**Gltpd2 Glycolipid transfer protein domain-containing protein 2, Mus musculus**

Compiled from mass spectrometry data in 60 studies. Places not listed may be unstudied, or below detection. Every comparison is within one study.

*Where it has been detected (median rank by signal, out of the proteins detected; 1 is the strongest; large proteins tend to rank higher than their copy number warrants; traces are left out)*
* hepatocytes: rank 1800 of 6600 (3 studies, 1600 to 4000)
* blood plasma: rank 780 of 1200 (2 studies, 620 to 930)
* primary hepatocytes: rank 2000 of 4900 (2 studies, 1900 to 2000)
* liver: rank 2400 of 5400 (52 studies, middle half 1900 to 2800)

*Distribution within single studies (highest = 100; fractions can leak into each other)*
* liver 100, kidney 29, brain 23

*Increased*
* DEN-induced tumor vs saline-treated liver — mitochondria isolated from liver of adult C3H/HeJ mice — 2x (n=8)
* DEN-induced tumor vs nontumor tissue of DEN-treated mice — mitochondria isolated from liver of adult C3H/HeJ mice — 2x (n=9)
* HPRT1 DsiRNA lipid nanoparticles vs no lipid nanoparticles, LDLR knockout — liver of mice — 1.5x (n=3)
* lanifibranor (30 mg/kg, 21 days) vs vehicle — liver of female Lal-/- (lysosomal acid lipase-deficient) mice — 1.9x (n=4)
* p62 T352A knock-in vs p62 wild type, both with hepatocyte Atg7 knockout — cytoplasmic fraction of livers from 3-month-old C57BL/6 mice — 1.6x
* C26 tumour-bearing cachexia vs PBS control, both vehicle-treated — liver of adult male CD2F1 mice — 1.7x (n=4)

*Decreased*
* liver-specific Lonp1 knockout vs wild type — liver of mice — 2.8x (n=3)
* hepatocyte-specific Atg7 knockout vs control — cytoplasmic fraction of livers from 3-month-old C57BL/6 mice — 1.6x

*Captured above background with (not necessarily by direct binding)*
* LysoTag (L+) lysosome IP vs control (L-) IP — lysosome immunoprecipitates from liver of adult mice — 110x (n=3)

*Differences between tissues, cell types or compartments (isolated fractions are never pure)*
* lobule layer 8 vs lobule layer 1 — hepatocytes sorted by CD73 and E-cadherin from mouse liver — 1.5x higher (n=5)
* liver vs brain — Mus musculus — 4.3x higher (n=2)